Chlorocebus sabaeus GPC1, Glypican 1

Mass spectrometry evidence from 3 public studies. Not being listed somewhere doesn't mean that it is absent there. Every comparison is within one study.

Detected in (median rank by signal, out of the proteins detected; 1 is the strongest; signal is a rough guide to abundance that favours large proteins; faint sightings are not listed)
  COS-7 cells  #2800 of 7900 (1 study)
  Vero E6 cells  #3300 of 6100 (1 study)
  Vero E6 cells (Chlorocebus sabaeus with Severe acute respiratory syndrome coronavirus 2)  #3200 of 5200 (2 studies, 2800 to 3500)